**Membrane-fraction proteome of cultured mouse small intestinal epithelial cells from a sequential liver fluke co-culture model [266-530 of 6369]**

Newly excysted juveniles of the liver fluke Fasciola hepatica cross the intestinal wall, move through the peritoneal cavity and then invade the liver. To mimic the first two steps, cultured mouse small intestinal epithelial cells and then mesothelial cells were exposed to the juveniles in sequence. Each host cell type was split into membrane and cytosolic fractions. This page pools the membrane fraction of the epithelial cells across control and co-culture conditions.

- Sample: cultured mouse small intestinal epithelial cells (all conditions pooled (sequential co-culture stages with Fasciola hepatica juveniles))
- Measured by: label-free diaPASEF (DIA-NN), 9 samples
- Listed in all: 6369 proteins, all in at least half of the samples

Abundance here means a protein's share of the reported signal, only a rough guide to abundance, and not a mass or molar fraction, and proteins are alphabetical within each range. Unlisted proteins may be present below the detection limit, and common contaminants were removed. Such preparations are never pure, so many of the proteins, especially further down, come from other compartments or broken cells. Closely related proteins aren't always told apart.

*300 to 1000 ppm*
- Abcd4 [O89016]
- Acadl [P51174]
- Acat1 [Q8QZT1]
- Acot13 [Q9CQR4]
- Acot9 [Q9R0X4]
- Acsf2 [Q8VCW8]
- Aifm1 [Q9Z0X1]
- Ak3 [Q9WTP7]
- Anxa3 [O35639]
- Ap1b1/Ap2b1 [O35643]
- Ap2a1 [P17426]
- Ap2a2 [P17427]
- Arl1 [P61211]
- Arl6ip5 [Q8R5J9]
- Arl8a/Arl8b [Q8VEH3]
- Arl8b [Q9CQW2]
- Arpc3 [Q9JM76]
- Arpc4 [P59999]
- Atl3 [Q91YH5]
- Atp5pf [P97450]
- Bcat2 [O35855]
- Bst2 [Q8R2Q8]
- Calcrl [Q9R1W5]
- Cald1 [E9QA15]
- Caprin1 [Q60865]
- Capza2 [P47754]
- Cat [P24270]
- Cavin2 [Q63918]
- Cavin3 [Q91VJ2]
- Cct2 [P80314]
- Cct3 [P80318]
- Cct4 [P80315]
- Cct6a [P80317]
- Cct7 [P80313]
- Cd200 [O54901]
- Cdc42 [P60766]
- Cdh5 [P55284]
- Cdipt [Q8VDP6]
- Cfl1 [P18760]
- Clta [O08585]
- Cnn3 [Q9DAW9]
- Cnpy4 [Q8BQ47]
- Cox5b [P19536]
- Cox6b1 [P56391]
- Cox7c [P17665]
- Ctnnb1 [Q02248]
- Ctsb [P10605]
- Cttn [Q60598]
- Cyb5b [Q9CQX2]
- Dad1 [P61804]
- Dbn1 [Q9QXS6]
- Ddx21 [Q9JIK5]
- Ddx39a/Ddx39b [Q8VDW0]
- Ddx5 [Q61656]
- Dhx9 [O70133]
- Dld [O08749]
- Dysf [Q9ESD7]
- Eci1 [P42125]
- Eef1b [O70251]
- Eef1d [P57776]
- Eif2s3x/Eif2s3y [Q9Z0N1]
- Eif6 [O55135]
- Elavl1 [P70372]
- Eno1 [P17182]
- Ergic1 [Q9DC16]
- Erh [P84089]
- Ermp1 [Q3UVK0]
- Erp44 [Q9D1Q6]
- Esd [Q9R0P3]
- Esyt1 [Q3U7R1]
- Fau [P62862]
- Fbl [P35550]
- Fkbp2 [P45878]
- Fkbp9 [Q9Z247]
- G3bp1 [P97855]
- Galnt1 [O08912]
- Gfm1 [Q8K0D5]
- Glrx5 [Q80Y14]
- Gnaq [P21279]
- Gns [Q8BFR4]
- Gpd2 [Q64521]
- H1-5 [P43276]
- Hibadh [Q99L13]
- Hip1 [Q8VD75]
- Hk1 [P17710]
- Hnrnpc [Q9Z204]
- Hnrnpl [Q8R081]
- Hnrnpm [Q9D0E1]
- Iars2 [Q8BIJ6]
- Idh3b [Q91VA7]
- Idh3g [P70404]
- Itga5 [P11688]
- Itgav [P43406]
- Itgb3 [O54890]
- Ivd [Q9JHI5]
- Kpna2 [P52293]
- Lap3 [Q9CPY7]
- Ldlr [P35951]
- Lgals1 [P16045]
- Lonp1 [Q8CGK3]
- Lrpprc [Q6PB66]
- Lss [Q8BLN5]
- Lyve1 [Q8BHC0]
- M6pr [P24668]
- Maoa [Q64133]
- Marcksl1 [P28667]
- Matr3 [Q8K310]
- Mcam [Q8R2Y2]
- Mesd [Q9ERE7]
- Mrpl12 [Q9DB15]
- Msn [P26041]
- Mtch2 [Q791V5]
- Mtco1 [P00397]
- Mthfd1l [Q3V3R1]
- Mybbp1a [Q7TPV4]
- Mydgf [Q9CPT4]
- Myh9 [Q8VDD5]
- Myl6 [Q60605]
- Napa [Q9DB05]
- Naxe [Q8K4Z3]
- Ncstn [P57716]
- Ndufa4 [Q62425]
- Ndufs1 [Q91VD9]
- Nectin2 [P32507]
- Nes [Q6P5H2]
- Nexn [Q7TPW1]
- Nfu1 [Q9QZ23]
- Nipsnap1 [O55125]
- Nme1 [P15532]
- Nmes1 [Q810Q5]
- Nono [Q99K48]
- Nop56 [Q9D6Z1]
- Npc2 [Q9Z0J0]
- Nras/Kras/Hras [P08556]
- Nsdhl [Q9R1J0]
- Nucb1 [Q02819]
- Nucb2 [P81117]
- Nup107 [Q8BH74]
- Nup205 [A0A0J9YUD5]
- Nup54 [Q8BTS4]
- Nup98 [Q6PFD9]
- P4ha2 [Q60716]
- Pa2g4 [P50580]
- Pabpc1 [P29341]
- Pakap [A2API8]
- Pcyox1 [Q9CQF9]
- Pfn1 [P62962]
- Pgk2/Pgk1 [P09041]
- Pgrmc1 [O55022]
- Pgrmc2 [Q80UU9]
- Phb1 [P67778]
- Plod2 [Q9R0B9]
- Plvap [Q91VC4]
- Pmpcb [Q9CXT8]
- Ppp1ca/Ppp1cb/Ppp1cc [P62137]
- Ppp2r1a [Q76MZ3]
- Prcp [Q7TMR0]
- Prdx2 [Q61171]
- Prdx4 [O08807]
- Prdx6 [O08709]
- Psap [Q61207]
- Psmc3 [O88685]
- Psmd11 [Q8BG32]
- Ptbp2 [Q91Z31]
- Ptpn1 [P35821]
- Pvr [Q8K094]
- Pycr2 [Q922Q4]
- Rab32 [Q9CZE3]
- Rab33b [O35963]
- Rab35 [Q6PHN9]
- Rab5a [Q9CQD1]
- Rack1 [P68040]
- Rap1b [Q99JI6]
- Rasip1 [Q3U0S6]
- Rbmx [Q9WV02]
- Rdh11 [Q9QYF1]
- Rhoa [Q9QUI0]
- Rhog [P84096]
- Rnps1 [Q99M28]
- Rpl10 [Q6ZWV3]
- Rpl11 [Q9CXW4]
- Rpl17 [Q9CPR4]
- Rpl21 [O09167]
- Rpl24 [Q8BP67]
- Rpl28 [P41105]
- Rpl29 [P47915]
- Rpl3 [P27659]
- Rpl30 [P62889]
- Rpl36 [P47964]
- Rpl8 [P62918]
- Rpl9 [P51410]
- Rplp0 [P14869]
- Rplp2 [P99027]
- Rpn2 [Q9DBG6]
- Rps10 [P63325]
- Rps12 [P63323]
- Rps19 [Q9CZX8]
- Rps21 [Q9CQR2]
- Rps28 [P62858]
- Rps5 [P97461]
- Rpsa [P14206]
- Rragc [Q99K70]
- Rras [P10833]
- S100a10 [P08207]
- S100a6 [P14069]
- Sacm1l [Q9EP69]
- Scarb2 [O35114]
- Sccpdh [Q8R127]
- Sec11a [Q9R0P6]
- Sec22b [O08547]
- Sec61b [Q9CQS8]
- Sepsecs [Q6P6M7]
- Sf3b3 [Q921M3]
- Slc25a1 [Q8JZU2]
- Slc25a13 [Q9QXX4]
- Slc25a24 [Q8BMD8]
- Slc3a2 [P10852]
- Snrnp200 [Q6P4T2]
- Snrpd1 [P62315]
- Snu13 [Q9D0T1]
- Sod2 [P09671]
- Sptbn1 [Q62261]
- Sptlc1 [O35704]
- Sqor [Q9R112]
- Srrt [Q99MR6]
- Srsf3 [P84104]
- Srsf6 [Q3TWW8]
- Ssr1 [Q9CY50]
- Stip1 [Q60864]
- Stt3a [P46978]
- Sucla2 [Q9Z2I9]
- Sumf2 [Q8BPG6]
- Sumo1 [P63166]
- Syncrip [Q7TMK9]
- Sypl1 [O09117]
- Tfrc [Q62351]
- Timm13 [P62075]
- Timm50 [Q9D880]
- Tln1 [P26039]
- Tm9sf2 [P58021]
- Tmed4 [Q8R1V4]
- Tmed5 [Q9CXE7]
- Tmem33 [Q9CR67]
- Tmem43 [Q9DBS1]
- Tmem70 [Q921N7]
- Tmx1 [Q8VBT0]
- Tmx3 [Q8BXZ1]
- Tomm22 [Q9CPQ3]
- Tor1aip1 [Q921T2]
- Tpi1 [P17751]
- Trappc12 [Q8K2L8]
- Trim28 [Q62318]
- Tuba4a [P68368]
- Tubb4a [Q9D6F9]
- Tubb5 [P99024]
- Txndc5 [Q91W90]
- U2af2 [P26369]
- Ube2i [P63280]
- Uqcr10 [Q8R1I1]
- Uqcrc1 [Q9CZ13]
- Uqcrc2 [Q9DB77]
- Uqcrfs1 [Q9CR68]
- Vamp3 [P63024]
- Vamp8 [O70404]
- Ywhaz [P63101]